== Proteins in the 24,000 g pellet of Saccharomyces cerevisiae spheroplast lysate [1-215 of 3450] ==

Yeast spheroplast lysate was cleared of larger material by successive spins, and the remaining supernatant was centrifuged at 24,000 g for 20 min. The resulting pellet is one of six fractions used to build an organellar map of unstressed, glucose-grown cells.

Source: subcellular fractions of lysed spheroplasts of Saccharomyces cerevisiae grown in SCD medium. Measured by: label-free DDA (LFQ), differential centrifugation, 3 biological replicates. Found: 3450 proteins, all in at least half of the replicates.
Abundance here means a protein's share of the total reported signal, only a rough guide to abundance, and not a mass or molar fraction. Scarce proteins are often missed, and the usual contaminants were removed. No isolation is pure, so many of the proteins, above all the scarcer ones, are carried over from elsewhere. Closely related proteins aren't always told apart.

1. TEF1 Elongation factor 1-alpha [P02994]: 2.6%, known location: cytoplasm and cytoskeleton
2. RPL4A Large ribosomal subunit protein uL4A [P10664]: 1.7%, known location: cytoplasm and nucleus
3. TDH3 Glyceraldehyde-3-phosphate dehydrogenase 3 [P00359]: 1.2%, known location: cytoplasm and mitochondrion
4. RPL13B Large ribosomal subunit protein eL13B [P40212]: 1.1%, known location: cytoplasm
5. RPS3 Small ribosomal subunit protein uS3 [P05750]: 1.1%, known location: cytoplasm
6. RPS2 Small ribosomal subunit protein uS5 [P25443]: 1%, known location: cytoplasm and nucleus
7. RPL20B/RPL20A Large ribosomal subunit protein eL20B [P0CX24]: 0.9%, known location: cytoplasm
8. RPL8B Large ribosomal subunit protein eL8B [P29453]: 0.89%, known location: cytoplasm
9. RPS7A Small ribosomal subunit protein eS7A [P26786]: 0.88%, known location: cytoplasm and nucleus
10. PDC1 Pyruvate decarboxylase isozyme 1 [P06169]: 0.83%, known location: cytoplasm and nucleus
11. RPL3 Large ribosomal subunit protein uL3 [P14126]: 0.83%, known location: cytoplasm
12. RPS8B/RPS8A Small ribosomal subunit protein eS8B [P0CX40]: 0.82%, known location: cytoplasm
13. RPL17B Large ribosomal subunit protein uL22B [P46990]: 0.82%, known location: cytoplasm
14. RPS16B/RPS16A Small ribosomal subunit protein uS9B [P0CX52]: 0.8%, known location: cytoplasm
15. HYP2 Eukaryotic translation initiation factor 5A-1 [P23301]: 0.79%, known location: cytoplasm
16. RPL1B/RPL1A Large ribosomal subunit protein uL1B [P0CX44]: 0.77%, known location: cytoplasm
17. RPS31 Ubiquitin-ribosomal protein eS31 fusion protein [P05759]: 0.76%, known location: cytoplasm and nucleus
18. RPS27B/RPS27A Small ribosomal subunit protein eS27B [P38711]: 0.76%, known location: cytoplasm
19. SSB1 Ribosome-associated molecular chaperone SSB1 [P11484]: 0.76%, known location: cytoplasm
20. RPL31A Large ribosomal subunit protein eL31A [P0C2H8]: 0.73%, known location: cytoplasm
21. RPS0B Small ribosomal subunit protein uS2B [P46654]: 0.72%, known location: cytoplasm
22. RPS18B/RPS18A Small ribosomal subunit protein uS13B [P0CX56]: 0.71%, known location: cytoplasm
23. RPL7B Large ribosomal subunit protein uL30B [Q12213]: 0.69%, known location: cytoplasm
24. RPP0 Large ribosomal subunit protein uL10 [P05317]: 0.68%, known location: cytoplasm
25. RPL9A Large ribosomal subunit protein uL6A [P05738]: 0.68%, known location: cytoplasm
26. TY1B-PR1 Transposon Ty1-PR1 Gag-Pol polyprotein [P0C2I9]: 0.67%, known location: cytoplasm and nucleus
27. RPL26B Large ribosomal subunit protein uL24B [P53221]: 0.67%, known location: cytoplasm
28. RPS1A Small ribosomal subunit protein eS1A [P33442]: 0.66%, known location: cytoplasm
29. RPL27A/RPL27B Large ribosomal subunit protein eL27A [P0C2H6]: 0.65%, known location: cytoplasm
30. RPL5 Large ribosomal subunit protein uL18 [P26321]: 0.65%, known location: cytoplasm and nucleus
31. ENO2 Enolase 2 [P00925]: 0.65%, known location: cytoplasm
32. IMD4 Inosine-5'-monophosphate dehydrogenase 4 [P50094]: 0.64%, known location: cytoplasm
33. RPS12 Small ribosomal subunit protein eS12 [P48589]: 0.64%, known location: cytoplasm
34. RPS6B/RPS6A Small ribosomal subunit protein eS6B [P0CX38]: 0.63%, known location: cytoplasm and nucleus
35. RPS10A/RPS10B Small ribosomal subunit protein eS10A [Q08745]: 0.63%, known location: cytoplasm
36. RPL12B/RPL12A Large ribosomal subunit protein uL11B [P0CX54]: 0.62%, known location: cytoplasm
37. RPL35B/RPL35A Large ribosomal subunit protein uL29B [P0CX85]: 0.62%, known location: cytoplasm
38. RPL2B/RPL2A Large ribosomal subunit protein uL2B [P0CX46]: 0.61%, known location: cytoplasm
39. RPL25 Large ribosomal subunit protein uL23 [P04456]: 0.61%, known location: cytoplasm
40. STM1 Suppressor protein STM1 [P39015]: 0.61%, known location: cytoplasm and nucleus
41. YEF3 Elongation factor 3A [P16521]: 0.61%, known location: cytoplasm and cytosol
42. RPL11A Large ribosomal subunit protein uL5A [P0C0W9]: 0.6%, known location: cytoplasm and nucleus
43. RPL6B Large ribosomal subunit protein eL6B [P05739]: 0.6%, known location: cytoplasm
44. RPS13 Small ribosomal subunit protein uS15 [P05756]: 0.6%, known location: cytoplasm
45. RPS4B/RPS4A Small ribosomal subunit protein eS4B [P0CX36]: 0.6%, known location: cytoplasm
46. RPP2A Large ribosomal subunit protein P2A [P05319]: 0.6%, known location: cytoplasm
47. RPS20 Small ribosomal subunit protein uS10 [P38701]: 0.59%, known location: cytoplasm
48. RPL32 Large ribosomal subunit protein eL32 [P38061]: 0.59%, known location: cytoplasm
49. RPS14A Small ribosomal subunit protein uS11A [P06367]: 0.58%, known location: cytoplasm and nucleus
50. RPS19B/RPS19A Small ribosomal subunit protein eS19B [P07281]: 0.58%, known location: cytoplasm
51. RPL21A Large ribosomal subunit protein eL21A [Q02753]: 0.57%, known location: cytoplasm
52. RPS5 Small ribosomal subunit protein uS7 [P26783]: 0.56%, known location: cytoplasm
53. RPS11B/RPS11A Small ribosomal subunit protein uS17B [P0CX48]: 0.55%, known location: cytoplasm
54. RPL15A Large ribosomal subunit protein eL15A [P05748]: 0.55%, known location: cytoplasm
55. ASC1 Small ribosomal subunit protein RACK1 [P38011]: 0.54%, known location: cytoplasm
56. RPS17B/RPS17A Small ribosomal subunit protein eS17B [P14127]: 0.53%, known location: cytoplasm
57. RPL18B/RPL18A Large ribosomal subunit protein eL18B [P0CX50]: 0.53%, known location: cytoplasm
58. EFT1 Elongation factor 2 [P32324]: 0.52%, known location: cytoplasm
59. RPS15 Small ribosomal subunit protein uS19 [Q01855]: 0.51%, known location: cytoplasm
60. RPL14B/RPL14A Large ribosomal subunit protein eL14B [P38754]: 0.51%, known location: cytoplasm
61. RPS24B/RPS24A Small ribosomal subunit protein eS24B [P0CX32]: 0.5%, known location: cytoplasm
62. RPP1A Large ribosomal subunit protein P1A [P05318]: 0.5%, known location: cytoplasm
63. RPL28 Large ribosomal subunit protein uL15 [P02406]: 0.5%, known location: cytoplasm
64. CDC19 Pyruvate kinase 1 [P00549]: 0.49%
65. RPS25A/RPS25B Small ribosomal subunit protein eS25A [Q3E792]: 0.47%, known location: cytoplasm
66. HTB2 Histone H2B.2 [P02294]: 0.47%, known location: nucleus and chromosome
67. RPL34A/RPL34B Large ribosomal subunit protein eL34A [P87262]: 0.47%, known location: cytoplasm
68. RPS21B Small ribosomal subunit protein eS21B [Q3E754]: 0.47%, known location: cytoplasm
69. RPP2B Large ribosomal subunit protein P2B [P02400]: 0.46%, known location: cytoplasm
70. RPL22A Large ribosomal subunit protein eL22A [P05749]: 0.46%, known location: cytoplasm
71. RPL30 Large ribosomal subunit protein eL30 [P14120]: 0.45%, known location: cytoplasm
72. RPS26A Small ribosomal subunit protein eS26A [P39938]: 0.45%, known location: cytoplasm
73. PGK1 Phosphoglycerate kinase [P00560]: 0.44%, known location: cytoplasm and mitochondrion
74. RPS22B/RPS22A Small ribosomal subunit protein uS8B [Q3E7Y3]: 0.44%, known location: cytoplasm
75. RPL36B Large ribosomal subunit protein eL36B [O14455]: 0.44%, known location: cytoplasm
76. RPP1B Large ribosomal subunit protein P1B [P10622]: 0.43%, known location: cytoplasm
77. RPL7A Large ribosomal subunit protein uL30A [P05737]: 0.42%, known location: cytoplasm
78. RPL19B/RPL19A Large ribosomal subunit protein eL19 [P0CX83]: 0.42%, known location: cytoplasm
79. RPL10 Large ribosomal subunit protein uL16 [P41805]: 0.42%, known location: cytoplasm
80. FBA1 Fructose-bisphosphate aldolase [P14540]: 0.42%
81. RPS9B Small ribosomal subunit protein uS4B [P05755]: 0.41%, known location: cytoplasm and nucleus
82. RPS23B/RPS23A Small ribosomal subunit protein uS12B [P0CX30]: 0.41%, known location: cytoplasm
83. ADH1 Alcohol dehydrogenase 1 [P00330]: 0.4%, known location: cytoplasm
84. RPL38 Large ribosomal subunit protein eL38 [P49167]: 0.36%, known location: cytoplasm
85. RPL42B/RPL42A Large ribosomal subunit protein eL42B [P0CX28]: 0.36%, known location: cytoplasm
86. RPS28B Small ribosomal subunit protein eS28B [P0C0X0]: 0.35%, known location: cytoplasm
87. HHF1 Histone H4 [P02309]: 0.35%, known location: nucleus and chromosome
88. RPL33A Large ribosomal subunit protein eL33A [P05744]: 0.34%, known location: cytoplasm
89. EGD2 Nascent polypeptide-associated complex subunit alpha [P38879]: 0.34%, known location: cytoplasm and nucleus
90. RPL16B Large ribosomal subunit protein uL13B [P26785]: 0.32%, known location: cytoplasm
91. RPL23B/RPL23A Large ribosomal subunit protein uL14B [P0CX42]: 0.32%, known location: cytoplasm
92. RPS1B Small ribosomal subunit protein eS1B [P23248]: 0.3%, known location: cytoplasm
93. PMA1/PMA2 Plasma membrane ATPase 1 [P05030]: 0.3%, known location: cell membrane
94. EGD1 Nascent polypeptide-associated complex subunit beta-1 [Q02642]: 0.29%, known location: cytoplasm and nucleus
95. NOP1 rRNA 2'-O-methyltransferase fibrillarin [P15646]: 0.29%, known location: nucleus and nucleolus
96. SSA2 Heat shock protein SSA2 [P10592]: 0.29%, known location: cytoplasm and secreted
97. NOP56 Nucleolar protein 56 [Q12460]: 0.27%, known location: nucleus and nucleolus
98. RPS30B/RPS30A Small ribosomal subunit protein eS30B [P0CX34]: 0.26%, known location: cytoplasm
99. HTA2/HTA1 Histone H2A.2 [P04912]: 0.26%, known location: nucleus and chromosome
100. IMD3 Inosine-5'-monophosphate dehydrogenase 3 [P50095]: 0.26%, known location: cytoplasm
101. RPL6A Large ribosomal subunit protein eL6A [Q02326]: 0.25%, known location: cytoplasm
102. CBF5 H/ACA ribonucleoprotein complex subunit CBF5 [P33322]: 0.23%, known location: nucleus and nucleolus
103. RPS29B Small ribosomal subunit protein uS14B [P41058]: 0.23%, known location: cytoplasm
104. RPL16A Large ribosomal subunit protein uL13A [P26784]: 0.23%, known location: cytoplasm
105. RPL33B Large ribosomal subunit protein eL33B [P41056]: 0.22%, known location: cytoplasm
106. RPL43B/RPL43A Large ribosomal subunit protein eL43B [P0CX26]: 0.22%, known location: cytoplasm
107. RPS7B Small ribosomal subunit protein eS7B [P48164]: 0.22%, known location: cytoplasm and nucleus
108. NSI1 RNA polymerase I termination factor [Q12457]: 0.22%, known location: nucleus and nucleolus
109. MFT1 THO complex subunit MFT1 [P33441]: 0.21%, known location: nucleus
110. SCP160 Protein SCP160 [P06105]: 0.21%, known location: endoplasmic reticulum and nucleus
111. TIF1 ATP-dependent RNA helicase eIF4A [P10081]: 0.2%, known location: cytoplasm
112. TMA19 Translationally-controlled tumor protein homolog [P35691]: 0.2%, known location: cytoplasm and cytoskeleton
113. GAR1 H/ACA ribonucleoprotein complex subunit GAR1 [P28007]: 0.2%, known location: nucleus and nucleolus
114. GPM1 Phosphoglycerate mutase 1 [P00950]: 0.2%, known location: cytoplasm and mitochondrion
115. NOP58 Nucleolar protein 58 [Q12499]: 0.2%, known location: nucleus and nucleolus
116. SNU13 13 kDa ribonucleoprotein-associated protein [P39990]: 0.19%, known location: nucleus and nucleolus
117. TDH2 Glyceraldehyde-3-phosphate dehydrogenase 2 [P00358]: 0.19%, known location: cytoplasm
118. ZEO1 Protein ZEO1 [Q08245]: 0.19%, known location: cell membrane
119. RPL24B Large ribosomal subunit protein eL24B [P24000]: 0.18%, known location: cytoplasm
120. MRT4 Ribosome assembly factor MRT4 [P33201]: 0.18%, known location: nucleus and nucleolus
121. RPS0A Small ribosomal subunit protein uS2A [P32905]: 0.18%, known location: cytoplasm
122. RPL4B Large ribosomal subunit protein uL4B [P49626]: 0.18%, known location: cytoplasm and nucleus
123. EFB1 Elongation factor 1-beta [P32471]: 0.17%
124. UGP1 UTP--glucose-1-phosphate uridylyltransferase [P32861]: 0.17%
125. SSZ1 Ribosome-associated complex subunit SSZ1 [P38788]: 0.17%, known location: cytoplasm
126. RPS29A Small ribosomal subunit protein uS14A [P41057]: 0.17%, known location: cytoplasm
127. MBF1 Multiprotein-bridging factor 1 [O14467]: 0.16%, known location: cytoplasm and nucleus
128. PAB1 Polyadenylate-binding protein, cytoplasmic and nuclear [P04147]: 0.16%, known location: cytoplasm and nucleus
129. GND1 6-phosphogluconate dehydrogenase, decarboxylating 1 [P38720]: 0.16%, known location: cytoplasm
130. RPL24A Large ribosomal subunit protein eL24A [P04449]: 0.16%, known location: cytoplasm
131. TPI1 Triosephosphate isomerase [P00942]: 0.16%
132. RPL37A Large ribosomal subunit protein eL37A [P49166]: 0.16%, known location: cytoplasm
133. SEC23 Protein transport protein SEC23 [P15303]: 0.15%, known location: cytoplasmic vesicle and copii-coated vesicle membrane
134. SUP35 Eukaryotic peptide chain release factor GTP-binding subunit [P05453]: 0.15%, known location: cytoplasm
135. ACC1 Acetyl-CoA carboxylase [Q00955]: 0.15%, known location: cytoplasm and endoplasmic reticulum
136. RPL21B Large ribosomal subunit protein eL21B [Q12672]: 0.15%, known location: cytoplasm
137. BFR1 Nuclear segregation protein BFR1 [P38934]: 0.14%
138. EPL1 Enhancer of polycomb-like protein 1 [P43572]: 0.14%, known location: nucleus
139. RPL8A Large ribosomal subunit protein eL8A [P17076]: 0.14%, known location: cytoplasm
140. PFK2 ATP-dependent 6-phosphofructokinase subunit beta [P16862]: 0.14%, known location: cytoplasm and mitochondrion
141. FKS1 1,3-beta-glucan synthase component FKS1 [P38631]: 0.14%, known location: mitochondrion and cell membrane
142. IRC20 Uncharacterized ATP-dependent helicase IRC20 [Q06554]: 0.14%, known location: nucleus
143. PFK1 ATP-dependent 6-phosphofructokinase subunit alpha [P16861]: 0.14%, known location: cytoplasm and mitochondrion
144. RBG1 Ribosome-interacting GTPase 1 [P39729]: 0.14%, known location: cytoplasm
145. UTP20 U3 small nucleolar RNA-associated protein 20 [P35194]: 0.13%, known location: cytoplasm and nucleus
146. SBP1 Single-stranded nucleic acid-binding protein [P10080]: 0.13%, known location: cytoplasm and nucleus
147. SSB2 Ribosome-associated molecular chaperone SSB2 [P40150]: 0.13%, known location: cytoplasm
148. GAS1 1,3-beta-glucanosyltransferase GAS1 [P22146]: 0.13%, known location: cell membrane and secreted
149. NHP2 H/ACA ribonucleoprotein complex subunit NHP2 [P32495]: 0.13%, known location: nucleus and nucleolus
150. NSR1 Nuclear localization sequence-binding protein [P27476]: 0.13%, known location: nucleus and nucleolus
151. ACT1 Actin [P60010]: 0.13%, known location: cytoplasm and cytoskeleton
152. SAH1 Adenosylhomocysteinase [P39954]: 0.12%
153. BMH1 Protein BMH1 [P29311]: 0.12%
154. TIF3 Eukaryotic translation initiation factor 4B [P34167]: 0.12%
155. UTP4 U3 small nucleolar RNA-associated protein 4 [Q06679]: 0.12%, known location: nucleus and nucleolus
156. DED1 ATP-dependent RNA helicase DED1 [P06634]: 0.12%, known location: cytoplasm
157. HMO1 High mobility group protein 1 [Q03973]: 0.12%, known location: nucleus and nucleolus
158. VPS1 Vacuolar protein sorting-associated protein 1 [P21576]: 0.11%, known location: cytoplasm and cytoskeleton
159. TRA1 SAGA complex/NuA4 acetyltransferase complex subunit TRA1 [P38811]: 0.11%, known location: nucleus
160. HSC82 ATP-dependent molecular chaperone HSC82 [P15108]: 0.11%, known location: cytoplasm and mitochondrion
161. SUB2 ATP-dependent RNA helicase SUB2 [Q07478]: 0.1%, known location: nucleus
162. MAK21 Ribosome biogenesis protein MAK21 [Q12176]: 0.099%, known location: nucleus and nucleolus
163. YDJ1 Mitochondrial protein import protein MAS5 [P25491]: 0.098%, known location: cytoplasm and perinuclear region
164. HHT1 Histone H3 [P61830]: 0.096%, known location: nucleus and chromosome
165. VMA1 V-type proton ATPase catalytic subunit A [P17255]: 0.095%, known location: vacuole
166. YPT1 GTP-binding protein YPT1 [P01123]: 0.094%, known location: endoplasmic reticulum and Golgi
167. UTP9 U3 small nucleolar RNA-associated protein 9 [P38882]: 0.094%, known location: nucleus and nucleolus
168. TY2B-C Transposon Ty2-C Gag-Pol polyprotein [P25384]: 0.093%, known location: cytoplasm and nucleus
169. TEF4 Elongation factor 1-gamma 2 [P36008]: 0.093%, known location: cytoplasm
170. SSN3 Meiotic mRNA stability protein kinase SSN3 [P39073]: 0.092%, known location: nucleus
171. EMP70 Transmembrane 9 superfamily member 1 [P32802]: 0.09%, known location: endosome membrane and vacuole
172. KAR2 Endoplasmic reticulum chaperone BiP [P16474]: 0.088%, known location: endoplasmic reticulum
173. ZUO1 Zuotin [P32527]: 0.088%, known location: cytoplasm
174. CDC33 Eukaryotic translation initiation factor 4E [P07260]: 0.088%, known location: cytoplasm and nucleus
175. PGI1 Glucose-6-phosphate isomerase [P12709]: 0.088%, known location: cytoplasm and cytosol
176. AHP1 Peroxiredoxin AHP1 [P38013]: 0.087%, known location: cytoplasm
177. RRP5 rRNA biogenesis protein RRP5 [Q05022]: 0.087%, known location: nucleus and nucleolus
178. CPR1 Peptidyl-prolyl cis-trans isomerase [P14832]: 0.086%, known location: cytoplasm and nucleus
179. FAS1 Fatty acid synthase subunit beta [P07149]: 0.085%
180. NAN1 NET1-associated nuclear protein 1 [Q02931]: 0.083%, known location: nucleus and nucleolus
181. SSD1 Protein SSD1 [P24276]: 0.082%
182. SEC24 Protein transport protein SEC24 [P40482]: 0.082%, known location: cytoplasm and cytoplasmic vesicle
183. PYK2 Pyruvate kinase 2 [P52489]: 0.082%
184. NOP10 H/ACA ribonucleoprotein complex subunit NOP10 [Q6Q547]: 0.082%, known location: nucleus and nucleolus
185. SAR1 Small COPII coat GTPase SAR1 [P20606]: 0.081%, known location: cytoplasmic vesicle and copii-coated vesicle membrane
186. RPS21A Small ribosomal subunit protein eS21A [P0C0V8]: 0.08%, known location: cytoplasm
187. RTN1 Reticulon-like protein 1 [Q04947]: 0.08%, known location: endoplasmic reticulum
188. HEM4 Uroporphyrinogen-III synthase [P06174]: 0.078%, found in 2 of 3
189. SRP40 Suppressor protein SRP40 [P32583]: 0.077%
190. GDA1 Guanosine-diphosphatase [P32621]: 0.077%, known location: Golgi
191. RPO26 DNA-directed RNA polymerases I, II, and III subunit RPABC2 [P20435]: 0.076%, known location: cytoplasm and nucleus
192. RLI1 Translation initiation factor RLI1 [Q03195]: 0.076%, known location: cytoplasm and nucleus
193. PRI1 DNA primase small subunit [P10363]: 0.075%
194. CRN1 Coronin-like protein [Q06440]: 0.074%
195. MET6 5-methyltetrahydropteroyltriglutamate--homocysteine methyltransferase [P05694]: 0.074%
196. ERG6 Sterol 24-C-methyltransferase ERG6 [P25087]: 0.074%, known location: microsome and mitochondrion
197. TCP1 T-complex protein 1 subunit alpha [P12612]: 0.073%, known location: cytoplasm
198. GPP1 Glycerol-1-phosphate phosphohydrolase 1 [P41277]: 0.071%, known location: cytoplasm and nucleus
199. OLA1 Obg-like ATPase 1 [P38219]: 0.071%, known location: cytoplasm
200. SHM2 Serine hydroxymethyltransferase, cytosolic [P37291]: 0.07%, known location: cytoplasm
201. TIF6 Eukaryotic translation initiation factor 6 [Q12522]: 0.07%, known location: cytoplasm and nucleus
202. PDI1 Protein disulfide-isomerase [P17967]: 0.07%, known location: endoplasmic reticulum
203. RPL37B Large ribosomal subunit protein eL37B [P51402]: 0.069%, known location: cytoplasm
204. HOM2 Aspartate-semialdehyde dehydrogenase [P13663]: 0.068%, known location: cytoplasm and cytosol
205. ACS2 Acetyl-coenzyme A synthetase 2 [P52910]: 0.068%, known location: cytoplasm and nucleus
206. EMP47 Protein EMP47 [P43555]: 0.067%, known location: Golgi and endoplasmic reticulum
207. RPL31B Large ribosomal subunit protein eL31B [P0C2H9]: 0.067%, known location: cytoplasm
208. ARO2 Chorismate synthase ARO2 [P28777]: 0.066%
209. RPA34 DNA-directed RNA polymerase I subunit RPA34 [P47006]: 0.066%, known location: nucleus and nucleolus
210. RPA190 DNA-directed RNA polymerase I subunit RPA190 [P10964]: 0.065%, known location: nucleus and nucleolus
211. KES1 Oxysterol-binding protein homolog 4 [P35844]: 0.065%, known location: cytoplasm and Golgi
212. PRP43 Pre-mRNA-splicing factor ATP-dependent RNA helicase PRP43 [P53131]: 0.064%, known location: nucleus
213. HHO1 Histone H1 [P53551]: 0.064%, known location: nucleus and chromosome
214. RPC40 DNA-directed RNA polymerases I and III subunit RPAC1 [P07703]: 0.064%, known location: nucleus and nucleolus
215. TY1A-PL/TY1A-LR2/TY1A-ER1/… Transposon Ty1-PL Gag polyprotein [P0CX73]: 0.063%, known location: cytoplasm

Ribosomal proteins of both subunits dominate, together with translation factors such as HYP2 (eIF5A) and YEF3 and the ribosome-associated protein STM1. This pattern shows that smaller particles, including ribosomes and polysomes, are increasingly captured at this speed.